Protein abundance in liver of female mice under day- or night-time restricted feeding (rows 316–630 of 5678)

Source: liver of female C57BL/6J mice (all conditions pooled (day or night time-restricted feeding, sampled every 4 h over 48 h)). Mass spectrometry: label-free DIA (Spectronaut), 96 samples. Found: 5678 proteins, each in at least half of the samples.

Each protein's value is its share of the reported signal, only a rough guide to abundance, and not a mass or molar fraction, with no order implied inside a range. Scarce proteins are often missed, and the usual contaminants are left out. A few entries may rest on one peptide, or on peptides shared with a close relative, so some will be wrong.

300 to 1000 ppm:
gene	accession
Aadac	Q99PG0
Abcc2	Q8VI47
Acad11	Q80XL6
Acox2	Q9QXD1
Acta2	P62737
Agxt2	Q3UEG6
Ahcyl2	Q68FL4
Akr7a2	Q8CG76
Alad	P10518
Aldh1a7	O35945
Anxa5	P48036
Anxa6	P14824
Apoe	P08226
Atp5f1d	Q9D3D9
Atp5pb	Q9CQQ7
Atp5pf	P97450
Bckdha	Q3U3J1
Blvrb	Q923D2
Calm1/Calm2/Calm3	P0DP26
Canx	P35564
Cct3	P80318
Cct8	P42932
Ces2a	Q8QZR3
Chdh	Q8BJ64
Cisd1	Q91WS0
Cox7a2	P48771
Cpt1a	P97742
Cryz	P47199
Ctsd	P18242
Cyc1	Q9D0M3
Cyp2c23	E9Q5K4
Cyp2c54	Q6XVG2
Cyp4a14	O35728
Dars1	Q922B2
Decr2	Q9WV68
Dhdh	Q9DBB8
Dlat	Q8BMF4
Dlst	Q9D2G2
Dpyd	Q8CHR6
Eef1g	Q9D8N0
Ethe1	Q9DCM0
Flnb	Q80X90
Gatd3	Q9D172
Gbe1	Q9D6Y9
Gdi2	Q61598
Glyat	Q91XE0
Gpi	P06745
H1-2/H1-3	P15864
Hdlbp	Q8VDJ3
Hnrnpa2b1	O88569
Hnrnpk	B2M1R6
Hnrnpu	Q8VEK3
Hoga1	Q9DCU9
Hsd17b13	Q8VCR2
Kmo	Q91WN4
Lcp1	Q61233
Lrpprc	Q6PB66
Lrrc59	Q922Q8
Mccc2	Q3ULD5
Mif	P34884
Mpc2	Q9D023
Msn	P26041
Msra	Q9D6Y7
Mtarc1	Q9CW42
Mtch2	Q791V5
Mug2	P28666
Nit2	Q9JHW2
Nnt	Q61941
Ogdh	Q60597
Papss2	O88428
Park7	Q99LX0
Pcbp1	P60335
Pcca	Q91ZA3
Pccb	Q99MN9
Pdha1	P35486
Pdia6	Q3TJL8
Pebp1	P70296
Pipox	Q9D826
Pnp	P23492
Prdx2	Q61171
Psme1	P97371
Qprt	Q91X91
Rack1	P68040
Reep6	Q9JM62
Rpl12	P35979
Rpl13	P47963
Rpl23	P62830
Rpl23a	P62751
Rpl6	P47911
Rpl8	P62918
Rplp0	P14869
Rplp2	P99027
Rps10	P63325
Rps12	P63323
Rps15a	P62245
Rps16	P14131
Rps19	Q9CZX8
Rps20	P60867
Rps25	P62852
Sephs2	P97364
Slc25a20	Q9Z2Z6
Spr	Q64105
Sptan1	A3KGU5
Stip1	Q60864
Sucla2	Q9Z2I9
Suox	Q8R086
Tars1	Q9D0R2
Tgm2	P21981
Uba1	Q02053
Ugt2a3	Q8BWQ1
Ugt3a2	Q8JZZ0
Uqcrb	Q9D855
Vwa8	Q8CC88
Ywhaz	P63101

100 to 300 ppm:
gene	accession
Aadat	Q9WVM8
Abcd3	P55096
Acaca	Q5SWU9
Acad8	Q9D7B6
Acot2	Q9QYR9
Acot3	Q9QYR7
Acsm5	Q8BGA8
Acss2	Q9QXG4
Agmat	A2AS89
Akr1c19	G3X9Y6
Akr1e2	Q9DCT1
Amacr	O09174
Amdhd1	Q9DBA8
Anp32a	O35381
Aox3	G3X982
Apob	E9Q414
Atox1	O08997
Atp2a2	O55143
Baat	Q91X34
Ca2	P00920
Cct2	P80314
Cct4	P80315
Cct5	P80316
Cct7	P80313
Ces2e	Q8BK48
Cluh	A0A0R4J140
Cmbl	Q8R1G2
Cndp2	Q9D1A2
Coasy	Q9DBL7
Col1a1	P11087
Col1a2	Q01149
Col6a3	E9PWQ3
Comt	O88587
Copa	Q8CIE6
Coq8a	Q60936
Cpox	P36552
Crot	Q9DC50
Ctsb	P10605
Cyp2b13	A6H6J2
Cyp2b9	P12790
Cyp2c69	E9PXC3
Cyp2c70	Q91W64
Cyp2d22	Q91W87
Cyp3a13	Q64464
Cyp3a44	Q9EQW4
Cyp4a10	O88833
Dcxr	Q91X52
Ddost	O54734
Ddx5	Q61656
Dhrs1	Q99L04
Dhrs4	Q99LB2
Dync1h1	Q9JHU4
Ech1	O35459
Eef1b	O70251
Eef1d	A0A0R4J1L2
Eif5a	P63242
Eno3	P21550
Eprs1	Q8CGC7
Fau	P62862
Fdx1	P46656
Fga	E9PV24
Fgg	Q8VCM7
Fkbp15	Q6P9Q6
Fn1	A0A087WR50
Ftl1	Q9CPX4
Galm	Q8K157
Gamt	O35969
Gc	P21614
Gclc	P97494
Gldc	Q91W43
Gls2	Q571F8
Gpt2	Q8BGT5
Gsta4	P24472
Gstm2	P15626
Gstt2	Q61133
Gstt3	Q99L20
Gys2	Q8VCB3
H1-4	P43274
H6pd	Q8CFX1
Hagh	Q99KB8
Hibch	Q8QZS1
Hint1	P70349
Hint2	Q9D0S9
Hmgcs1	Q8JZK9
Hnrnpa3	Q8BG05
Hnrnpm	Q9D0E1
Hpx	Q91X72
Hsd17b2	P51658
Hsd17b8	P50171
Hspa4	Q3U2G2
Hspg2	E9PZ16
Iah1	Q9DB29
Idh3a	Q9D6R2
Iigp1	Q9QZ85
Immt	E9Q800
Isoc2a	P85094
Krt19	P19001
Kynu	Q9CXF0
Lactb2	Q99KR3
Ldhd	Q7TNG8
Lgals9	O08573
Lonp1	Q8CGK3
Lrp1	Q91ZX7
Lypla1	P97823
Mccc1	Q99MR8
Mettl26	Q9DCS2
Mmut	P16332
Mpst	Q99J99
Mtatp8	P03930
Myl6	Q60605
Nat8f1	Q9JIZ0
Naxe	Q8K4Z3
Ndufa13	Q9ERS2
Ndufa8	Q9DCJ5
Ndufs2	Q91WD5
Ndufs3	Q9DCT2
Ndufv1	Q91YT0
Ndufv2	Q9D6J6
Nit1	Q8VDK1
Nubpl	Q9CWD8
Oplah	Q8K010
Pa2g4	P50580
Pabpc1	P29341
Pcbp2	Q61990
Pdhb	Q9D051
Pdia5	Q921X9
Pecr	Q99MZ7
Pgls	Q9CQ60
Pkm	P52480
Plec	Q6S392
Ppp2r1a	Q76MZ3
Prodh	Q9WU79
Psma1	Q9R1P4
Psmc1	P62192
Psmc2	P46471
Psmd2	Q8VDM4
Pter	Q60866
Ptges3	Q9R0Q7
Rab1a	Q5SW88
Ran	P62827
Rnh1	Q91VI7
Rpl10	Q6ZWV3
Rpl10a	P53026
Rpl11	Q9CXW4
Rpl13a	P19253
Rpl14	Q9CR57
Rpl17	Q9CPR4
Rpl18	P35980
Rpl26	P61255
Rpl27	P61358
Rpl27a	P14115
Rpl3	P27659
Rpl31	P62900
Rpl32	P62911
Rpl36	P47964
Rpl5	P47962
Rplp1	P47955
Rps11	P62281
Rps27l	Q6ZWY3
Rps5	P97461
Rps6	P62754
Rps7	P62082
Rps8	P62242
Sdhc	Q9CZB0
Sds	Q8VBT2
Sec14l4	Q8R0F9
Sec23a	Q01405
Sfxn1	Q99JR1
Slc25a1	Q8JZU2
Slc25a10	Q9QZD8
Slc25a11	Q9CR62
Slc25a12	Q8BH59
Slc25a22	Q9D6M3
Snx17	Q8BVL3
Sqor	Q9R112
Srrm1	F6T4M4
Stard10	Q9JMD3
Stt3a	P46978
Sult1d1	Q3UZZ6
Sult2a8	Q8BGL3
Taldo1	Q93092
Tcp1	P11983
Tecr	Q9CY27
Timm13	P62075
Tln1	P26039
Tmem205	Q91XE8
Tmt1a	Q1XG79
Ttc38	A3KMP2
Ttpa	Q8BWP5
Ttr	P07309
Tubb2a	Q7TMM9
Ube2z	Q3UE37
Ugdh	O70475
Ugt1a5	B2RT14
Uqcrq	Q9CQ69
Vars1	Q9Z1Q9
Vcl	Q64727
Vdac2	Q60930
Vim	P20152
Xdh	Q00519
Ywhae	P62259